RNF111 (E3 ubiquitin-protein ligase Arkadia) in Homo sapiens

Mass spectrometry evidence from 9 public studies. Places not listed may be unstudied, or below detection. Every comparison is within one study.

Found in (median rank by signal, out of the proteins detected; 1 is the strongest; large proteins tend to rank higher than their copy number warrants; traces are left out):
- A549 cells — rank 5900 of 8600 (2 studies, 5300 to 6400)

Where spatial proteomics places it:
- nucleus — NCI-H1568 cells, NCI-H1975 cells, NCI-H2009 cells

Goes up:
- MG132 vs DMSO in complete medium — human HEK293T cells — 3.9-fold (n=4)
- MG132 vs DMSO in cysteine-free medium — human HEK293T cells — 2.4-fold (n=4)
- 3 nM carfilzomib (16 h) vs DMSO — human OPM2 multiple myeloma cells — 1.6-fold (n=3)

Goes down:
- gemcitabine (20 nM, 24 h) vs untreated — human A375 melanoma cells — 1.5-fold (n=3)
- A. baumannii outer membrane vesicles (100 μg/ml, 3 h) vs PBS — human A549 lung epithelial cells — 1.7-fold (n=5)
- day 1 vs day 0 of neuronal differentiation — H9 human embryonic stem cells differentiating into induced neurons by NGN2 induction — 1.6-fold (n=2)
- day 4 vs day 0 of neuronal differentiation — H9 human embryonic stem cells differentiating into induced neurons by NGN2 induction — 1.7-fold (n=2)
- day 6 vs day 0 of neuronal differentiation — H9 human embryonic stem cells differentiating into induced neurons by NGN2 induction — 1.5-fold (n=2)
- day 8 vs day 0 of neuronal differentiation — H9 human embryonic stem cells differentiating into induced neurons by NGN2 induction — 1.7-fold (n=2)
- day 10 vs day 0 of neuronal differentiation — H9 human embryonic stem cells differentiating into induced neurons by NGN2 induction — 1.4-fold (n=2)
- MVA infection (4 h) vs mock-infected (4 h) — PMA-differentiated human THP-1 macrophages — 1.8-fold (n=2)
- MVA infection (12 h) vs mock-infected (12 h) — PMA-differentiated human THP-1 macrophages — 1.6-fold (n=2)
- MVA infection with cytosine arabinoside (12 h) vs mock-infected (12 h) — PMA-differentiated human THP-1 macrophages — 1.6-fold (n=2)

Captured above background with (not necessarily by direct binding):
- YFP-PML pull-down vs wild-type control pull-down, both untreated — anti-GFP nanobody pull-downs from nuclear extracts of human U2OS cells — 3.8-fold (n=4)
- YFP-PML pull-down vs wild-type control pull-down, both treated with 1 uM arsenic for 2 h — anti-GFP nanobody pull-downs from nuclear extracts of human U2OS cells — 3.6-fold (n=4)